== TG 56:8 ==

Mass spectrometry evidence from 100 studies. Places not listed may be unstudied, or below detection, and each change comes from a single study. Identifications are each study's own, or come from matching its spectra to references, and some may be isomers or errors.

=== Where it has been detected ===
- blood plasma (Homo sapiens) | 18 studies
- liver (Mus musculus) | 10 studies
- blood plasma (Mus musculus) | 8 studies
- blood serum (Homo sapiens) | 5 studies
- blood plasma (Rattus norvegicus) | 4 studies
- subcutaneous adipose tissue (Homo sapiens) | 3 studies
- feces (Homo sapiens) | 3 studies
- retina (Mus musculus) | 3 studies
- sciatic nerve (Mus musculus) | 3 studies
- breast cancer cell lines (Homo sapiens) | 2 studies
- kidney cancer cell lines (Homo sapiens) | 2 studies
- liver cancer cell lines (Homo sapiens) | 2 studies
- prostate cancer cell lines (Homo sapiens) | 2 studies
- stomach cancer cell lines (Homo sapiens) | 2 studies
- thyroid cancer cells (Homo sapiens) | 2 studies
- urinary tract cancer cells (Homo sapiens) | 2 studies
- visceral adipose tissue (Homo sapiens) | 2 studies
- Huh-7 Lok cells (Homo sapiens) | 2 studies
- heart (Mus musculus) | 2 studies
- kidney (Mus musculus) | 2 studies
- skeletal muscle (Mus musculus) | 2 studies
- cerebral cortex (Mus musculus) | 2 studies
- lung airways (Mus musculus) | 2 studies
- eggs (Aedes albopictus) | 1 study
- seed (Arabidopsis thaliana) | 1 study
- duodenum (Canis lupus familiaris) | 1 study
- ileum (Canis lupus familiaris) | 1 study
- autonomic ganglia cancer cell lines (Homo sapiens) | 1 study
- biliary tract cancer cell lines (Homo sapiens) | 1 study
- bone cancer cell lines (Homo sapiens) | 1 study
- central nervous system cancer cell lines (Homo sapiens) | 1 study
- endometrium cancer cell lines (Homo sapiens) | 1 study
- haematopoietic and lymphoid cancer cell lines (Homo sapiens) | 1 study
- large intestine cancer cell lines (Homo sapiens) | 1 study
- lung cancer cell lines (Homo sapiens) | 1 study
- esophagus cancer cell lines (Homo sapiens) | 1 study
- ovary cancer cell lines (Homo sapiens) | 1 study
- pancreas cancer cell lines (Homo sapiens) | 1 study
- pleura cancer cell lines (Homo sapiens) | 1 study
- salivary gland cancer cell lines (Homo sapiens) | 1 study
- skin cancer cell lines (Homo sapiens) | 1 study
- soft tissue cancer cell lines (Homo sapiens) | 1 study
- upper aerodigestive tract cancer cell lines (Homo sapiens) | 1 study
- MDA-MB-468 cells (Homo sapiens) | 1 study
- Huh7 cells (Homo sapiens) | 1 study
- GSC 8-11 cells (Homo sapiens) | 1 study
- pancreatic cyst fluid (Homo sapiens) | 1 study
- skeletal muscle (Homo sapiens) | 1 study
- muscle (Homo sapiens) | 1 study
- AML cell lines (Homo sapiens) | 1 study
- B-cell ALL cell lines (Homo sapiens) | 1 study
- B-cell lymphoma cell lines (Homo sapiens) | 1 study
- CML cell lines (Homo sapiens) | 1 study
- Ewing sarcoma cell lines (Homo sapiens) | 1 study
- T-cell ALL cell lines (Homo sapiens) | 1 study
- T-cell lymphoma cell lines (Homo sapiens) | 1 study
- bile duct cancer cell lines (Homo sapiens) | 1 study
- chondrosarcoma cell lines (Homo sapiens) | 1 study
- colorectal cancer cell lines (Homo sapiens) | 1 study
- endometrial cancer cell lines (Homo sapiens) | 1 study
- esophageal cancer cell lines (Homo sapiens) | 1 study
- giant cell tumor cells (Homo sapiens) | 1 study
- glioma cells (Homo sapiens) | 1 study
- other leukemia cell lines (Homo sapiens) | 1 study
- NSCLC cell lines (Homo sapiens) | 1 study
- small cell lung cancer cells (Homo sapiens) | 1 study
- Burkitt lymphoma cell lines (Homo sapiens) | 1 study
- diffuse large B-cell lymphoma cell lines (Homo sapiens) | 1 study
- Hodgkin lymphoma cell lines (Homo sapiens) | 1 study
- medulloblastoma cell lines (Homo sapiens) | 1 study
- melanoma cell lines (Homo sapiens) | 1 study
- multiple myeloma cells (Homo sapiens) | 1 study
- neuroblastoma cell lines (Homo sapiens) | 1 study
- osteosarcoma cell lines (Homo sapiens) | 1 study
- ovarian cancer cell lines (Homo sapiens) | 1 study
- pancreatic cancer cell lines (Homo sapiens) | 1 study
- soft tissue sarcoma cells (Homo sapiens) | 1 study
- upper aerodigestive cancer cells (Homo sapiens) | 1 study
- K562 cells (Homo sapiens) | 1 study
- BT-549 cells (Homo sapiens) | 1 study
- liver (Homo sapiens) | 1 study
- prostate (Homo sapiens) | 1 study
- BE(2) cells (Homo sapiens) | 1 study
- CHLA-122 cells (Homo sapiens) | 1 study
- CHLA-15 cells (Homo sapiens) | 1 study
- hepatocytes (Homo sapiens) | 1 study
- brain organoids (Homo sapiens) | 1 study
- thyroid (Homo sapiens) | 1 study
- aortic valve (Homo sapiens) | 1 study
- frontal cortex (Homo sapiens) | 1 study
- Hep3B cells (Homo sapiens) | 1 study
- HT-1080 cells (Homo sapiens) | 1 study
- A549 cells (Homo sapiens) | 1 study
- juvenile whole animal (Metacarcinus magister) | 1 study
- proximal small intestine (Mus musculus) | 1 study
- distal small intestine (Mus musculus) | 1 study
- gastric antrum (Mus musculus) | 1 study
- gastric corpus (Mus musculus) | 1 study
- dorsal root ganglion (Mus musculus) | 1 study
- macrophages (Mus musculus) | 1 study
- epididymal adipose tissue (Mus musculus) | 1 study
- cerebellum (Mus musculus) | 1 study
- midbrain (Mus musculus) | 1 study
- olfactory bulb (Mus musculus) | 1 study
- blood serum (Mus musculus) | 1 study
- heart ventricle (Mus musculus) | 1 study
- MC38 tumor (Mus musculus) | 1 study
- visceral adipose tissue (Mus musculus) | 1 study
- liver tumor (Mus musculus) | 1 study
- feces (Mus musculus) | 1 study
- portal vein plasma (Mus musculus) | 1 study
- cecal contents (Mus musculus) | 1 study
- supraspinatus muscle (Rattus norvegicus) | 1 study
- distal colon (Rattus norvegicus) | 1 study
- colon (Rattus norvegicus) | 1 study
- liver (Rattus norvegicus) | 1 study
- blood serum (Rattus norvegicus) | 1 study
- kidney (Rattus norvegicus) | 1 study
- lung (Rattus norvegicus) | 1 study
- fruit (Solanum lycopersicum) | 1 study
- feces (microbial community with Homo sapiens) | 1 study

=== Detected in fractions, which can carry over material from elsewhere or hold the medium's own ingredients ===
- corpus luteum, lipid droplets (Bos taurus) | 1 study
- blood plasma, HDL (Homo sapiens) | 1 study
- skeletal muscle, mitochondria (Homo sapiens) | 1 study
- culture medium (Homo sapiens) | 1 study
- frontal cortex, extracellular vesicles (Homo sapiens) | 1 study
- gastric antrum, isolated glands (Mus musculus) | 1 study
- gastric corpus, isolated glands (Mus musculus) | 1 study
- culture medium (Mus musculus) | 1 study
- kidney cortex, mitochondria (Rattus norvegicus) | 1 study

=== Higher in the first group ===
- human A549 lung adenocarcinoma cells | 20% FBS vs 10% FBS | 1.8× (n=6)
- tricuspid aortic valve tissue from female patients with fibro-calcific aortic valve disease | calcific vs mildly diseased section | 1.9× (n=6)
- blood plasma of mice | db/db diabetic vs db/m control | 1.8× (n=5)
- blood plasma of adult male FVB/NJ mice | streptozotocin-induced diabetes (16 weeks) vs non-diabetic vehicle | 2.5× (n=6)
- human iPSC-derived brain organoids | PTEN, TP53, CDKN2A and CDKN2B knockout vs wild type, both 1 month old | 2.7× (n=5)
- human iPSC-derived brain organoids | PTEN and TP53 knockout vs wild type, both 4 months old | 4.2× (n=5)
- human iPSC-derived brain organoids | PTEN, TP53, CDKN2A and CDKN2B knockout vs wild type, both 4 months old | 3.7× (n=5)
- human BT-549 breast cancer cells | eleostearic acid (25 µM, 8 h) vs vehicle, both with non-targeting siRNA | 4.1× (n=3)
- human BT-549 breast cancer cells | eleostearic acid (25 µM, 8 h) vs vehicle, both with ACSL1 siRNA | 4.1× (n=3)
- colon of rats | fish oil vs control | 6.9× (n=3)
- colon of rats | fish oil vs no fish oil, both with AOM | 5.2× (n=3)
- culture medium (glucose-free DMEM with 10 mM fructose and 10% dialyzed FBS) conditioned by primary hepatocytes from C57BL/6 mice vs fresh culture medium (glucose-free DMEM with 10 mM fructose and 10% dialyzed FBS) with no cells | hepatocyte-conditioned medium vs fresh medium | quantified only in hepatocyte medium (n=3)
- distal colon of rats | fish oil vs no fish oil, without tumor | 6.6× (n=3)
- distal colon of rats | fish oil vs no fish oil, with tumor | 6.6× (n=3)
- dorsal root ganglia of male C57BL/6 mice | high-fat diet vs control diet, at 16 weeks | 6.2× (n=10)
- dorsal root ganglia of male C57BL/6 mice | high-fat diet vs control diet, at 24 weeks | 5.3× (n=10)
- stool of healthy adult volunteers | exclusive enteral nutrition diet vs omnivore diet | 5.9× (n=10)
- left ventricle heart tissue of mice | infarct region 3 h after ischemia/reperfusion vs sham control | 2.5× (n=6)
- human Hep3B cells expressing wild-type PNPLA3 | oleic acid (24 h) vs basal medium, in wild-type PNPLA3 cells | 7.2× (n=12)
- human Hep3B cells expressing PNPLA3(I148M) | oleic acid (24 h) vs basal medium, in PNPLA3(I148M) cells | 5.3× (n=12)
- liver of adult male C57BL/6JRcc mice | high-fat diet vs control diet after lactation, control diet from mother and during lactation | 3.8× (n=3)
- liver of adult male C57BL/6 mice | maternal high-fat diet vs maternal control diet, offspring on control diet | 7.6× (n=5)
- sciatic nerve of mice | db/db diabetic vs db/m control | 2.1× (n=10)
- subcutaneous white adipose tissue pools from humans | obese vs lean, subcutaneous depot | 2.8× (n=3)
- left supraspinatus muscle of rats | 10 days after rotator cuff tear vs before tear | 3.6× (n=5)
- left supraspinatus muscle of rats | 60 days after rotator cuff tear vs before tear | 5.4× (n=5)
- ventricles of approximately 20-week-old male FVB/N mice | caPI3K transgene (heterozygous) vs non-transgenic, males | 1.7× (n=9)

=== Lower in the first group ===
- atria of approximately 20-week-old female FVB/N mice | dnPI3K transgene (homozygous) vs non-transgenic, females | 1.5× (n=10)
- blood plasma of rats | resistant starch diet vs control starch diet | 1.8× (n=7)
- plasma of C57BL/6J mice from Jackson Laboratory | high-fat diet with placebo vs chow diet | 2.8× (n=3)
- plasma of 129S1/SvImJ mice from Jackson Laboratory | high-fat diet with placebo vs chow diet | 3× (n=4)
- plasma of 129S6/SvEvTac mice from Taconic Farms | high-fat diet with placebo vs chow diet | 4.3× (n=4)
- blood plasma of rats fed a high-fat diet | after meal vs before meal, high-fat diet | 2.1× (n=10)
- blood plasma of Ldlr-/- mice fed a high-fat diet enriched in trans unsaturated fatty acids | myriocin vs no myriocin, both on trans-unsaturated high-fat diet | 2.2× (n=10)
- blood plasma of Ldlr-/- mice fed a high-fat diet enriched in trans unsaturated fatty acids vs blood plasma of Ldlr-/- mice fed a high-fat diet enriched in cis unsaturated fatty acids | trans vs cis unsaturated high-fat diet | 1.9× (n=10)
- blood plasma of 26-week-old female mice | alkylglycerol diet vs standard chow, in dilated cardiomyopathy | 1.9× (n=7)
- blood plasma of 26-week-old female mice | alkylglycerol diet vs standard chow, in non-transgenic mice | 2.7× (n=11)
- dorsal root ganglia of male C57BL/6 mice | diet reversal to 10% fat vs continued high-fat diet, at 24 weeks | 3.9× (n=10)
- dorsal root ganglia of male C57BL/6 mice | diet reversal to 10% fat vs continued high-fat diet, both with streptozotocin, at 24 weeks | 3.4× (n=10)
- feces of infants and young children | age 24 months vs birth | 37× (n=40)
- ventricles of 26-week-old female mice | dilated cardiomyopathy vs non-transgenic, both on standard chow | 2.6× (n=8)
- ventricles of 26-week-old female mice | alkylglycerol diet vs standard chow, in dilated cardiomyopathy | 2.9× (n=7)
- ventricles of 26-week-old female mice | alkylglycerol diet vs standard chow, in non-transgenic mice | 2.9× (n=11)
- ventricles of 26-week-old male mice | dilated cardiomyopathy vs non-transgenic, both on standard chow | 2.1× (n=7)
- liver of adult male C57BL/6 mice | macrophage Hif1a knockout vs wild type, maternal high-fat diet and control diet for offspring | 12× (n=5)
- liver of Ldlr-/- mice | trans-fatty-acid vs cis-fatty-acid high-fat diet | 8× (n=10)
- microdissected lung airways of adult male BALB/c mice | house dust mite sensitization vs saline, filtered air | 1.8× (n=8)
- seeds of Arabidopsis thaliana | transgenic line 133 vs wild type | 1.9× (n=5)
- ventricles of approximately 20-week-old female FVB/N mice | dnPI3K transgene (homozygous) vs non-transgenic, females | 2.5× (n=11)
- ventricles of approximately 20-week-old female FVB/N mice | dnPI3K transgene (heterozygous) vs non-transgenic, females | 1.6× (n=10)
- ventricles of approximately 20-week-old male FVB/N mice | dnPI3K transgene (homozygous) vs non-transgenic, males | 1.8× (n=7)
- visceral adipose tissue of C57BL/6 mice bearing MC38 tumors | high fat diet vs control diet | 2.6× (n=5)